== Oryza sativa Os03g0111200 protein (LOC_Os03g02040) [Q10SU0] ==

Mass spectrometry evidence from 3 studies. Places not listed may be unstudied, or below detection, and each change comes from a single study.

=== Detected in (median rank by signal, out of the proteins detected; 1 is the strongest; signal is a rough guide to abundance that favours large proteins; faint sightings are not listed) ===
shoot  no. 440 of 4300 (1 study)
shoot (Oryza sativa with Rhizoctonia solani)  no. 470 of 4300 (1 study)
seedling  no. 930 of 4200 (1 study)

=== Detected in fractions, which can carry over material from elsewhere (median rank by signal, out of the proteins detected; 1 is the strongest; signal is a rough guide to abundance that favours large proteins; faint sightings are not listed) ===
shoot, extracellular vesicles  no. 65 of 3900 (1 study)
shoot, extracellular vesicles (Oryza sativa with Rhizoctonia solani)  no. 90 of 3300 (1 study)
leaf, plasma membrane  no. 110 of 2000 (1 study)
etiolated seedling, plasma membrane  no. 120 of 1500 (1 study)